Title: Proteins secreted by human bone marrow mesenchymal stromal cells into serum-free medium (rows 1–484 of 1936)

Bone marrow mesenchymal stromal cells are the reference source of mesenchymal stem cells used in regenerative medicine. Cells were washed and kept in serum-free DMEM for 48 hours. Conditioned medium from several donors was pooled into a single sample, concentrated and analysed by label-free mass spectrometry.

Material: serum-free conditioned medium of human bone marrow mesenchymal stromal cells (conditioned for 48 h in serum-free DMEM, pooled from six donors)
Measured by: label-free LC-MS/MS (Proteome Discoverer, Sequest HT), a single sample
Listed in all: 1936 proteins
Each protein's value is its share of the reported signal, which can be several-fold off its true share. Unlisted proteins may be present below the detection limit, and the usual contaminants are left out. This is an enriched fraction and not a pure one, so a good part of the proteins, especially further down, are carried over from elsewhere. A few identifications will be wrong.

COL1A2 – Collagen alpha-2(I) chain [14%]
SPARC – SPARC [7.4%]
COL1A1 – Collagen alpha-1(I) chain [5.5%]
FN1 – Fibronectin [3.9%]
VIM – Vimentin [3.2%]
TIMP1 – Metalloproteinase inhibitor 1 [3.2%]
COL6A1 – Collagen alpha-1(VI) chain [2.4%]
LUM – Lumican [2.2%]
IGFBP7 – Insulin-like growth factor-binding protein 7 [2.1%]
COL12A1 – Collagen alpha-1(XII) chain [1.9%]
FSTL1 – Follistatin-related protein 1 [1.7%]
FBN1 – Fibrillin-1 [1.4%]
MMP2 – 72 kDa type IV collagenase [1.4%]
THBS1 – Thrombospondin-1 [1.3%]
BGN – Biglycan [1.3%]
COL6A3 – Collagen alpha-3(VI) chain [1.2%]
HAPLN1 – Hyaluronan and proteoglycan link protein 1 [1.2%]
PTX3 – Pentraxin-related protein PTX3 [1.2%]
LTBP1 – Latent-transforming growth factor beta-binding protein 1 [1.1%]
SERPINE1 – Plasminogen activator inhibitor 1 [1.1%]
DCN – Decorin [0.92%]
FLNA – Filamin-A [0.81%]
COL6A2 – Collagen alpha-2(VI) chain [0.77%]
COL5A1 – Collagen alpha-1(V) chain [0.71%]
C1R – Complement C1r subcomponent [0.7%]
B2M – Beta-2-microglobulin [0.7%]
CHI3L1 – Chitinase-3-like protein 1 [0.69%]
COL3A1 – Collagen alpha-1(III) chain [0.55%]
VCAN – Versican core protein [0.55%]
COL4A2 – Collagen alpha-2(IV) chain [0.54%]
FLNB – Filamin-B [0.49%]
PCOLCE – Procollagen C-endopeptidase enhancer 1 [0.48%]
LMNA – Prelamin-A/C [0.48%]
ANXA2 – Annexin A2 [0.45%]
SERPINF1 – Pigment epithelium-derived factor [0.45%]
C1S – Complement C1s subcomponent [0.44%]
IGFBP4 – Insulin-like growth factor-binding protein 4 [0.44%]
POSTN – Periostin [0.42%]
NUCB1 – Nucleobindin-1 [0.41%]
ACTN4 – Alpha-actinin-4 [0.41%]
HSPG2 – Basement membrane-specific heparan sulfate proteoglycan core protein [0.41%]
LAMB1 – Laminin subunit beta-1 [0.39%]
TIMP2 – Metalloproteinase inhibitor 2 [0.39%]
TPM1 – Tropomyosin alpha-1 chain [0.37%]
CST3 – Cystatin-C [0.37%]
COL5A2 – Collagen alpha-2(V) chain [0.36%]
QSOX1 – Sulfhydryl oxidase 1 [0.36%]
PPIB – Peptidyl-prolyl cis-trans isomerase B [0.33%]
COMP – Cartilage oligomeric matrix protein [0.33%]
ECM1 – Extracellular matrix protein 1 [0.32%]
IGFBP6 – Insulin-like growth factor-binding protein 6 [0.32%]
TAGLN – Transgelin [0.32%]
FBLN1 – Fibulin-1 [0.32%]
TPM4 – Tropomyosin alpha-4 chain [0.32%]
LAMC1 – Laminin subunit gamma-1 [0.32%]
TGFBI – Transforming growth factor-beta-induced protein ig-h3 [0.31%]
LAMA4 – Laminin subunit alpha-4 [0.31%]
TPI1 – Triosephosphate isomerase [0.3%]
PDIA3 – Protein disulfide-isomerase A3 [0.3%]
AHNAK – Neuroblast differentiation-associated protein AHNAK [0.3%]
CCDC80 – Coiled-coil domain-containing protein 80 [0.29%]
MSN – Moesin [0.29%]
ACTN1 – Alpha-actinin-1 [0.28%]
CALU – Calumenin [0.28%]
PLEC – Plectin [0.25%]
ENO1 – Alpha-enolase [0.25%]
ENSEMBL:ENSBTAP00000016046 – (Bos taurus) similar to fibulin-1 C isoform 1 [0.24%]
LTBP2 – Latent-transforming growth factor beta-binding protein 2 [0.24%]
THBS2 – Thrombospondin-2 [0.24%]
LGALS3BP – Galectin-3-binding protein [0.23%]
YWHAZ – 14-3-3 protein zeta/delta [0.23%]
CLSTN1 – Calsyntenin-1 [0.22%]
LGALS1 – Galectin-1 [0.22%]
PFN1 – Profilin-1 [0.22%]
VCL – Vinculin [0.21%]
LDHA – L-lactate dehydrogenase A chain [0.21%]
ALDOA – Fructose-bisphosphate aldolase A [0.21%]
LRP1 – Prolow-density lipoprotein receptor-related protein 1 [0.2%]
PKM – Pyruvate kinase PKM [0.19%]
SEMA7A – Semaphorin-7A [0.19%]
MYH9 – Myosin-9 [0.19%]
ENPP2 – Autotaxin [0.18%]
CTSB – Cathepsin B [0.18%]
FST – Follistatin [0.17%]
SERPINE2 – Glia-derived nexin [0.17%]
PPIA – Peptidyl-prolyl cis-trans isomerase A [0.17%]
DKK3 – Dickkopf-related protein 3 [0.16%]
ACAN – Aggrecan core protein [0.16%]
P4HB – Protein disulfide-isomerase [0.16%]
SSC5D – Soluble scavenger receptor cysteine-rich domain-containing protein SSC5D [0.16%]
CALD1 – Caldesmon [0.15%]
ITGBL1 – Integrin beta-like protein 1 [0.15%]
EFEMP1 – EGF-containing fibulin-like extracellular matrix protein 1 [0.15%]
NID1 – Nidogen-1 [0.14%]
CLU – Clusterin [0.14%]
HMCN1 – Hemicentin-1 [0.13%]
RPS3 – Small ribosomal subunit protein uS3 [0.13%]
TKT – Transketolase [0.13%]
REFSEQ:XP_001252647 – (Bos taurus) similar to endopin 2B [0.12%]
REFSEQ:XP_585019 – (Bos taurus) similar to afamin [0.12%]
CLEC3B – Tetranectin [0.11%]
ENSEMBL:ENSBTAP00000018574 – (Bos taurus) 55 kDa protein [0.11%]
IGFBP5 – Insulin-like growth factor-binding protein 5 [0.11%]
SH3BGRL3 – SH3 domain-binding glutamic acid-rich-like protein 3 [0.11%]
YWHAE – 14-3-3 protein epsilon [0.11%]
VASN – Vasorin [0.11%]
ENSEMBL:ENSBTAP00000024462 – (Bos taurus) 47 kDa protein [0.11%]
OLFML3 – Olfactomedin-like protein 3 [0.11%]
NME2 – Nucleoside diphosphate kinase B [0.11%]
SERPING1 – Plasma protease C1 inhibitor [0.11%]
ACTR2 – Actin-related protein 2 [0.1%]
CALM3 – Calmodulin-3 [0.1%]
CFH – Complement factor H [0.099%]
GDI2 – Rab GDP dissociation inhibitor beta [0.099%]
PLOD3 – Multifunctional procollagen lysine hydroxylase and glycosyltransferase LH3 [0.094%]
COL4A1 – Collagen alpha-1(IV) chain [0.092%]
P3H1 – Prolyl 3-hydroxylase 1 [0.092%]
CTHRC1 – Collagen triple helix repeat-containing protein 1 [0.092%]
ENSEMBL:ENSBTAP00000007350 – (Bos taurus) similar to Complement C4-A precursor [0.092%]
MMP3 – Stromelysin-1 [0.091%]
SDC2 – Syndecan-2 [0.091%]
PGK1 – Phosphoglycerate kinase 1 [0.091%]
TMSB4X – Thymosin beta-4 [0.09%]
FBN2 – Fibrillin-2 [0.088%]
PXDN – Peroxidasin homolog [0.087%]
VCAM1 – Vascular cell adhesion protein 1 [0.086%]
CD248 – Endosialin [0.085%]
STC2 – Stanniocalcin-2 [0.084%]
IGFBP2 – Insulin-like growth factor-binding protein 2 [0.084%]
PRDX1 – Peroxiredoxin-1 [0.083%]
TNC – Tenascin [0.083%]
RCN1 – Reticulocalbin-1 [0.082%]
GSN – Gelsolin [0.081%]
RCN3 – Reticulocalbin-3 [0.081%]
ACTA2 – Actin, aortic smooth muscle [0.081%]
OLFML2B – Olfactomedin-like protein 2B [0.081%]
ABI3BP – Target of Nesh-SH3 [0.08%]
S100A6 – Protein S100-A6 [0.079%]
HSPA5 – Endoplasmic reticulum chaperone BiP [0.077%]
NCL – Nucleolin [0.076%]
SDF4 – 45 kDa calcium-binding protein [0.075%]
COTL1 – Coactosin-like protein [0.073%]
TLN1 – Talin-1 [0.072%]
CDH11 – Cadherin-11 [0.072%]
AEBP1 – Adipocyte enhancer-binding protein 1 [0.072%]
PLOD1 – Procollagen-lysine,2-oxoglutarate 5-dioxygenase 1 [0.071%]
BMP1 – Bone morphogenetic protein 1 [0.071%]
GAPDH – Glyceraldehyde-3-phosphate dehydrogenase [0.07%]
TXN – Thioredoxin [0.069%]
MYDGF – Myeloid-derived growth factor [0.068%]
IGFBP3 – Insulin-like growth factor-binding protein 3 [0.067%]
PEBP1 – Phosphatidylethanolamine-binding protein 1 [0.066%]
CPA4 – Carboxypeptidase A4 [0.066%]
ENSEMBL:ENSBTAP00000018229 – (Bos taurus) 54 kDa protein [0.066%]
CCN2 – CCN family member 2 [0.065%]
ISLR – Immunoglobulin superfamily containing leucine-rich repeat protein [0.063%]
HSP90AB1 – Heat shock protein HSP 90-beta [0.063%]
PGAM1 – Phosphoglycerate mutase 1 [0.063%]
S100A11 – Protein S100-A11 [0.063%]
NUCB2 – Nucleobindin-2 [0.062%]
TXNDC5 – Thioredoxin domain-containing protein 5 [0.062%]
CALR – Calreticulin [0.062%]
EMILIN1 – EMILIN-1 [0.059%]
COL5A3 – Collagen alpha-3(V) chain [0.059%]
LGALS3 – Galectin-3 [0.059%]
SPTBN1 – Spectrin beta chain, non-erythrocytic 1 [0.057%]
MFAP5 – Microfibrillar-associated protein 5 [0.055%]
FKBP10 – Peptidyl-prolyl cis-trans isomerase FKBP10 [0.055%]
CD44 – CD44 antigen [0.053%]
ARHGDIA – Rho GDP-dissociation inhibitor 1 [0.053%]
PUF60 – Poly(U)-binding-splicing factor PUF60 [0.053%]
ANXA1 – Annexin A1 [0.053%]
EZR – Ezrin [0.052%]
AXL – Tyrosine-protein kinase receptor UFO [0.052%]
LOXL2 – Lysyl oxidase homolog 2 [0.052%]
HNRNPA1 – Heterogeneous nuclear ribonucleoprotein A1 [0.051%]
ACTBL2 – Beta-actin-like protein 2 [0.05%]
HNRNPA2B1 – Heterogeneous nuclear ribonucleoproteins A2/B1 [0.049%]
RPS27A – Ubiquitin-ribosomal protein eS31 fusion protein [0.049%]
TALDO1 – Transaldolase [0.049%]
LOX – Protein-lysine 6-oxidase [0.049%]
CSPG4 – Chondroitin sulfate proteoglycan 4 [0.047%]
SPOCK1 – Testican-1 [0.046%]
MIF – Macrophage migration inhibitory factor [0.046%]
SVEP1 – Sushi, von Willebrand factor type A, EGF and pentraxin domain-containing protein 1 [0.045%]
MDH2 – Malate dehydrogenase, mitochondrial [0.045%]
CEMIP – Cell migration-inducing and hyaluronan-binding protein [0.045%]
SERPINH1 – Serpin H1 [0.043%]
FLNC – Filamin-C [0.043%]
MXRA8 – Matrix remodeling-associated protein 8 [0.043%]
DBI – Acyl-CoA-binding protein [0.043%]
COL2A1 – Collagen alpha-1(II) chain [0.042%]
CFL1 – Cofilin-1 [0.042%]
CTSZ – Cathepsin Z [0.042%]
MYL6 – Myosin light polypeptide 6 [0.041%]
CLEC11A – C-type lectin domain family 11 member A [0.04%]
YWHAB – 14-3-3 protein beta/alpha [0.04%]
GPI – Glucose-6-phosphate isomerase [0.04%]
PARK7 – Parkinson disease protein 7 [0.04%]
TXNRD1 – Thioredoxin reductase 1, cytoplasmic [0.04%]
THBS3 – Thrombospondin-3 [0.04%]
PGLS – 6-phosphogluconolactonase [0.039%]
SPTAN1 – Spectrin alpha chain, non-erythrocytic 1 [0.039%]
SOD1 – Superoxide dismutase [Cu-Zn] [0.039%]
PTGDS – Prostaglandin-H2 D-isomerase [0.039%]
HSPA8 – Heat shock cognate 71 kDa protein [0.039%]
NRP1 – Neuropilin-1 [0.038%]
MFGE8 – Lactadherin [0.038%]
CLTC – Clathrin heavy chain 1 [0.038%]
CDH2 – Cadherin-2 [0.038%]
TMSB10 – Thymosin beta-10 [0.038%]
TBCA – Tubulin-specific chaperone A [0.037%]
ALCAM – CD166 antigen [0.037%]
HSPD1 – 60 kDa heat shock protein, mitochondrial [0.037%]
CSF1 – Macrophage colony-stimulating factor 1 [0.036%]
EEF2 – Elongation factor 2 [0.036%]
FAM3C – Protein FAM3C [0.036%]
PSAP – Prosaposin [0.035%]
COL14A1 – Collagen alpha-1(XIV) chain [0.035%]
EDIL3 – EGF-like repeat and discoidin I-like domain-containing protein 3 [0.034%]
PLOD2 – Procollagen-lysine,2-oxoglutarate 5-dioxygenase 2 [0.034%]
SRGN – Serglycin [0.033%]
HSP90B1 – Endoplasmin [0.033%]
PSAT1 – Phosphoserine aminotransferase [0.032%]
LDHB – L-lactate dehydrogenase B chain [0.031%]
MAP4 – Microtubule-associated protein 4 [0.031%]
CSTB – Cystatin-B [0.031%]
MRC2 – C-type mannose receptor 2 [0.031%]
MXRA5 – Matrix-remodeling-associated protein 5 [0.031%]
RNASET2 – Ribonuclease T2 [0.031%]
MFAP4 – Microfibril-associated glycoprotein 4 [0.031%]
GAS6 – Growth arrest-specific protein 6 [0.03%]
HTRA1 – Serine protease HTRA1 [0.03%]
CD109 – CD109 antigen [0.03%]
ANXA5 – Annexin A5 [0.028%]
DAG1 – Dystroglycan 1 [0.028%]
EFEMP2 – EGF-containing fibulin-like extracellular matrix protein 2 [0.028%]
PROCR – Endothelial protein C receptor [0.028%]
CTSD – Cathepsin D [0.027%]
MASP1 – Mannan-binding lectin serine protease 1 [0.027%]
GSTP1 – Glutathione S-transferase P [0.027%]
INHBA – Inhibin beta A chain [0.027%]
UCHL1 – Ubiquitin carboxyl-terminal hydrolase isozyme L1 [0.026%]
MFAP2 – Microfibrillar-associated protein 2 [0.026%]
PRKCSH – Glucosidase 2 subunit beta [0.025%]
GGH – Gamma-glutamyl hydrolase [0.025%]
MDH1 – Malate dehydrogenase, cytoplasmic [0.024%]
SERPINB6 – Serpin B6 [0.023%]
GOT1 – Aspartate aminotransferase, cytoplasmic [0.023%]
EEF1A1 – Elongation factor 1-alpha 1 [0.023%]
NUDC – Nuclear migration protein nudC [0.023%]
GALNT2 – Polypeptide N-acetylgalactosaminyltransferase 2 [0.023%]
SYNCRIP – Heterogeneous nuclear ribonucleoprotein Q [0.022%]
ADAMTSL1 – ADAMTS-like protein 1 [0.022%]
CDC37 – Hsp90 co-chaperone Cdc37 [0.022%]
TPT1 – Translationally-controlled tumor protein [0.022%]
SFPQ – Splicing factor, proline- and glutamine-rich [0.022%]
GRB2 – Growth factor receptor-bound protein 2 [0.022%]
NEO1 – Neogenin [0.022%]
TAGLN2 – Transgelin-2 [0.022%]
CCT3 – T-complex protein 1 subunit gamma [0.021%]
HAPLN3 – Hyaluronan and proteoglycan link protein 3 [0.021%]
GOT2 – Aspartate aminotransferase, mitochondrial [0.021%]
UGP2 – UTP--glucose-1-phosphate uridylyltransferase [0.021%]
COL8A1 – Collagen alpha-1(VIII) chain [0.021%]
VEGFC – Vascular endothelial growth factor C [0.021%]
HSP90AA1 – Heat shock protein HSP 90-alpha [0.021%]
PPIC – Peptidyl-prolyl cis-trans isomerase C [0.021%]
COL11A1 – Collagen alpha-1(XI) chain [0.021%]
GLO1 – Lactoylglutathione lyase [0.021%]
RNASE4 – Ribonuclease 4 [0.02%]
ENSEMBL:ENSBTAP00000037665 – (Bos taurus) similar to Pregnancy zone protein, partial [0.02%]
CA12 – Carbonic anhydrase 12 [0.02%]
UBE2Z – Ubiquitin-conjugating enzyme E2 Z [0.02%]
SCRG1 – Scrapie-responsive protein 1 [0.02%]
CDH13 – Cadherin-13 [0.02%]
ATRN – Attractin [0.02%]
MAP1B – Microtubule-associated protein 1B [0.02%]
RAD23B – UV excision repair protein RAD23 homolog B [0.02%]
FKBP1A – Peptidyl-prolyl cis-trans isomerase FKBP1A [0.019%]
GALNT5 – Polypeptide N-acetylgalactosaminyltransferase 5 [0.019%]
LAMA2 – Laminin subunit alpha-2 [0.019%]
TPM3 – Tropomyosin alpha-3 chain [0.019%]
ADAM10 – Disintegrin and metalloproteinase domain-containing protein 10 [0.019%]
PTPRK – Receptor-type tyrosine-protein phosphatase kappa [0.019%]
FSCN1 – Fascin [0.018%]
FAT1 – Protocadherin Fat 1 [0.018%]
MAN1A1 – Mannosyl-oligosaccharide 1,2-alpha-mannosidase IA [0.018%]
DPYSL2 – Dihydropyrimidinase-related protein 2 [0.018%]
CCN1 – CCN family member 1 [0.018%]
TPP1 – Tripeptidyl-peptidase 1 [0.018%]
PSMA1 – Proteasome subunit alpha type-1 [0.018%]
PLS3 – Plastin-3 [0.018%]
STMN1 – Stathmin [0.018%]
ADAM9 – Disintegrin and metalloproteinase domain-containing protein 9 [0.018%]
TUBA1A – Tubulin alpha-1A chain [0.017%]
TXNDC17 – Thioredoxin domain-containing protein 17 [0.017%]
BST1 – ADP-ribosyl cyclase/cyclic ADP-ribose hydrolase 2 [0.017%]
PRDX2 – Peroxiredoxin-2 [0.017%]
PEPD – Xaa-Pro dipeptidase [0.017%]
PRSS23 – Serine protease 23 [0.017%]
CORO1C – Coronin-1C [0.017%]
APLP2 – Amyloid beta precursor like protein 2 [0.017%]
PAMR1 – Inactive serine protease PAMR1 [0.017%]
ENSEMBL:ENSBTAP00000014147 – (Bos taurus) 12 kDa protein [0.017%]
CXCL12 – Stromal cell-derived factor 1 [0.017%]
KYAT1 – Kynurenine--oxoglutarate transaminase 1 [0.017%]
ANPEP – Aminopeptidase N [0.017%]
LMAN2 – Vesicular integral-membrane protein VIP36 [0.017%]
TUBB4B – Tubulin beta-4B chain [0.017%]
IGF2 – Insulin-like growth factor 2 [0.017%]
ANXA6 – Annexin A6 [0.016%]
CSRP1 – Cysteine and glycine-rich protein 1 [0.016%]
Q1RMK2 – (Bos taurus) IGHM protein [0.016%]
NPM1 – Nucleophosmin [0.016%]
WDR1 – WD repeat-containing protein 1 [0.016%]
GPC1 – Glypican-1 [0.016%]
HNRNPA3 – Heterogeneous nuclear ribonucleoprotein A3 [0.015%]
CYTL1 – Cytokine-like protein 1 [0.015%]
HSPB1 – Heat shock protein beta-1 [0.015%]
ILF3 – Interleukin enhancer-binding factor 3 [0.015%]
FTH1 – Ferritin heavy chain [0.014%]
GDI1 – Rab GDP dissociation inhibitor alpha [0.014%]
HSPE1 – 10 kDa heat shock protein, mitochondrial [0.014%]
ITGA2 – Integrin alpha-2 [0.014%]
ADAMTS2 – A disintegrin and metalloproteinase with thrombospondin motifs 2 [0.014%]
EEF1G – Elongation factor 1-gamma [0.014%]
COLEC12 – Collectin-12 [0.014%]
ZYX – Zyxin [0.014%]
FBLN5 – Fibulin-5 [0.014%]
PSMD11 – 26S proteasome non-ATPase regulatory subunit 11 [0.014%]
LASP1 – LIM and SH3 domain protein 1 [0.013%]
PLAU – Urokinase-type plasminogen activator [0.013%]
AKR1B1 – Aldo-keto reductase family 1 member B1 [0.013%]
VCP – Transitional endoplasmic reticulum ATPase [0.013%]
NENF – Neudesin [0.013%]
AKR1A1 – Aldo-keto reductase family 1 member A1 [0.013%]
HDGF – Hepatoma-derived growth factor [0.013%]
GARS1 – Glycine--tRNA ligase [0.013%]
GSS – Glutathione synthetase [0.013%]
FAM20C – Extracellular serine/threonine protein kinase FAM20C [0.013%]
RRBP1 – Ribosome-binding protein 1 [0.013%]
IQGAP1 – Ras GTPase-activating-like protein IQGAP1 [0.013%]
ADAMTS1 – A disintegrin and metalloproteinase with thrombospondin motifs 1 [0.013%]
GRN – Progranulin [0.013%]
ITM2B – Integral membrane protein 2B [0.013%]
SIAE – Sialate O-acetylesterase [0.012%]
PLIN3 – Perilipin-3 [0.012%]
TWSG1 – Twisted gastrulation protein homolog 1 [0.012%]
EIF4E – Eukaryotic translation initiation factor 4E [0.012%]
CFB – Complement factor B [0.012%]
DNPH1 – 5-hydroxymethyl-dUMP N-hydrolase [0.012%]
AKAP12 – A-kinase anchor protein 12 [0.012%]
ST13 – Hsc70-interacting protein [0.012%]
FMOD – Fibromodulin [0.012%]
PDIA6 – Protein disulfide-isomerase A6 [0.012%]
YWHAG – 14-3-3 protein gamma [0.012%]
MMP1 – Interstitial collagenase [0.012%]
PTK7 – Inactive tyrosine-protein kinase 7 [0.012%]
C4B – Complement C4-B [0.012%]
LAMB2 – Laminin subunit beta-2 [0.012%]
SNED1 – Sushi, nidogen and EGF-like domain-containing protein 1 [0.011%]
FTL – Ferritin light chain [0.011%]
RPL10A – Large ribosomal subunit protein uL1 [0.011%]
SCUBE3 – Signal peptide, CUB and EGF-like domain-containing protein 3 [0.011%]
NTM – Neurotrimin [0.011%]
PSMA4 – Proteasome subunit alpha type-4 [0.011%]
ARPC2 – Actin-related protein 2/3 complex subunit 2 [0.011%]
MYL12B – Myosin regulatory light chain 12B [0.011%]
B4GAT1 – Beta-1,4-glucuronyltransferase 1 [0.011%]
ERP44 – Endoplasmic reticulum resident protein 44 [0.01%]
S100A13 – Protein S100-A13 [0.01%]
CRIM1 – Cysteine-rich motor neuron 1 protein [0.01%]
LARS1 – Leucine--tRNA ligase, cytoplasmic [0.01%]
ADM – Pro-adrenomedullin [0.01%]
PSMA6 – Proteasome subunit alpha type-6 [0.01%]
GOLM1 – Golgi membrane protein 1 [0.01%]
RDX – Radixin [0.01%]
HEXB – Beta-hexosaminidase subunit beta [0.01%]
EIF5A – Eukaryotic translation initiation factor 5A-1 [0.01%]
DDT – D-dopachrome decarboxylase [0.01%]
SH3BGRL – Adapter SH3BGRL [0.01%]
LOXL3 – Lysyl oxidase homolog 3 [0.01%]
CYCS – Cytochrome c [0.01%]
VEGFA – Vascular endothelial growth factor A, long form [0.01%]
CBR1 – Carbonyl reductase [NADPH] 1 [0.0099%]
CLIC4 – Chloride intracellular channel protein 4 [0.0099%]
SRPX2 – Sushi repeat-containing protein SRPX2 [0.0098%]
EXT2 – Exostosin-2 [0.0098%]
LMNB2 – Lamin-B2 [0.0097%]
COL4A3 – Collagen alpha-3(IV) chain [0.0097%]
CNPY2 – Protein canopy homolog 2 [0.0097%]
CTBS – Di-N-acetylchitobiase [0.0097%]
ABHD14B – Putative protein-lysine deacylase ABHD14B [0.0096%]
XYLT1 – Xylosyltransferase 1 [0.0096%]
MANF – Mesencephalic astrocyte-derived neurotrophic factor [0.0096%]
LOXL1 – Lysyl oxidase homolog 1 [0.0096%]
APP – Amyloid-beta precursor protein [0.0096%]
DPYSL3 – Dihydropyrimidinase-related protein 3 [0.0096%]
NME1 – Nucleoside diphosphate kinase A [0.0096%]
HSPA1B – Heat shock 70 kDa protein 1B [0.0096%]
PAFAH1B1 – Platelet-activating factor acetylhydrolase IB subunit beta [0.0095%]
HMGB1 – High mobility group protein B1 [0.0095%]
ACTR3 – Actin-related protein 3 [0.0095%]
PSMB1 – Proteasome subunit beta type-1 [0.0094%]
NBL1 – Neuroblastoma suppressor of tumorigenicity 1 [0.0094%]
MYH11 – Myosin-11 [0.0093%]
ENSEMBL:ENSBTAP00000023402 – (Bos taurus) 46 kDa protein [0.0093%]
VAMP3 – Vesicle-associated membrane protein 3 [0.0092%]
BASP1 – Brain acid soluble protein 1 [0.0092%]
UBE2N – Ubiquitin-conjugating enzyme E2 N [0.0091%]
PDLIM5 – PDZ and LIM domain protein 5 [0.0091%]
FKBP9 – Peptidyl-prolyl cis-trans isomerase FKBP9 [0.0091%]
UBE2D3 – Ubiquitin-conjugating enzyme E2 D3 [0.0091%]
STRAP – Serine-threonine kinase receptor-associated protein [0.009%]
CD59 – CD59 glycoprotein [0.009%]
MMP14 – Matrix metalloproteinase-14 [0.009%]
PSMA7 – Proteasome subunit alpha type-7 [0.0089%]
STX7 – Syntaxin-7 [0.0089%]
PVR – Poliovirus receptor [0.0088%]
PRNP – Major prion protein [0.0088%]
COL15A1 – Collagen alpha-1(XV) chain [0.0088%]
C3 – Complement C3 [0.0087%]
B4GALT1 – Beta-1,4-galactosyltransferase 1 [0.0087%]
HSPA4 – Heat shock 70 kDa protein 4 [0.0086%]
CCBE1 – Collagen and calcium-binding EGF domain-containing protein 1 [0.0086%]
QPCT – Glutaminyl-peptide cyclotransferase [0.0086%]
PRELP – Prolargin [0.0086%]
MT2A – Metallothionein-2 [0.0085%]
NID2 – Nidogen-2 [0.0085%]
DNASE2 – Deoxyribonuclease-2-alpha [0.0085%]
PDGFD – Platelet-derived growth factor D [0.0085%]
PRDX6 – Peroxiredoxin-6 [0.0085%]
GALNT10 – Polypeptide N-acetylgalactosaminyltransferase 10 [0.0084%]
SFRP1 – Secreted frizzled-related protein 1 [0.0084%]
PDIA4 – Protein disulfide-isomerase A4 [0.0083%]
SEPTIN11 – Septin-11 [0.0083%]
FNDC1 – Fibronectin type III domain-containing protein 1 [0.0083%]
HNRNPD – Heterogeneous nuclear ribonucleoprotein D0 [0.0081%]
LMNB1 – Lamin-B1 [0.008%]
RPS28 – Small ribosomal subunit protein eS28 [0.008%]
CAP1 – Adenylyl cyclase-associated protein 1 [0.0079%]
ACLY – ATP-citrate synthase [0.0079%]
ERP29 – Endoplasmic reticulum resident protein 29 [0.0078%]
FH – Fumarate hydratase, mitochondrial [0.0078%]
SERPINI1 – Neuroserpin [0.0078%]
TNFRSF12A – Tumor necrosis factor receptor superfamily member 12A [0.0078%]
NPC2 – NPC intracellular cholesterol transporter 2 [0.0078%]
NEDD8 – Ubiquitin-like protein NEDD8 [0.0078%]
AGRN – Agrin [0.0078%]
ENSEMBL:ENSBTAP00000006074 – (Bos taurus) 81 kDa protein [0.0078%]
CTSL – Procathepsin L [0.0078%]
PRDX4 – Peroxiredoxin-4 [0.0077%]
PDGFRB – Platelet-derived growth factor receptor beta [0.0077%]
PDGFRA – Platelet-derived growth factor receptor alpha [0.0076%]
GSTO1 – Glutathione S-transferase omega-1 [0.0076%]
LAMP1 – Lysosome-associated membrane glycoprotein 1 [0.0075%]
PSMA3 – Proteasome subunit alpha type-3 [0.0075%]
EEF1B2 – Elongation factor 1-beta [0.0075%]
PSMA2 – Proteasome subunit alpha type-2 [0.0075%]
PNP – Purine nucleoside phosphorylase [0.0074%]
H1-3 – Histone H1.3 [0.0074%]
SEPTIN9 – Septin-9 [0.0074%]
SOD3 – Extracellular superoxide dismutase [Cu-Zn] [0.0073%]
CHST3 – Carbohydrate sulfotransferase 3 [0.0073%]
CRIP1 – Cysteine-rich protein 1 [0.0073%]
PTBP1 – Polypyrimidine tract-binding protein 1 [0.0072%]
GNS – N-acetylglucosamine-6-sulfatase [0.0071%]
DSTN – Destrin [0.0071%]
WARS1 – Tryptophan--tRNA ligase, cytoplasmic [0.0071%]
REXO2 – Oligoribonuclease, mitochondrial [0.0071%]
RNH1 – Ribonuclease inhibitor [0.0071%]
ENSEMBL:ENSBTAP00000023055 – (Bos taurus) 68 kDa protein [0.0071%]
SUMF2 – Inactive C-alpha-formylglycine-generating enzyme 2 [0.0071%]
MAPRE1 – Microtubule-associated protein RP/EB family member 1 [0.0071%]
ADH5 – Alcohol dehydrogenase class-3 [0.007%]
LMO7 – LIM domain only protein 7 [0.007%]
HNRNPK – Heterogeneous nuclear ribonucleoprotein K [0.007%]
CLIC1 – Chloride intracellular channel protein 1 [0.007%]
PLXDC2 – Plexin domain-containing protein 2 [0.007%]
NIBAN2 – Protein Niban 2 [0.0069%]
YWHAQ – 14-3-3 protein theta [0.0069%]
HEXA – Beta-hexosaminidase subunit alpha [0.0069%]
CANT1 – Soluble calcium-activated nucleotidase 1 [0.0069%]

Type I collagen, SPARC, fibronectin and TIMP1 lead the list. Lumican, biglycan, decorin, versican, HAPLN1 and COMP give it a strong proteoglycan and cartilage-like matrix character, and PTX3 and CHI3L1 are also prominent. Because donors were pooled, this profile shows an average and cannot reveal variation between individuals.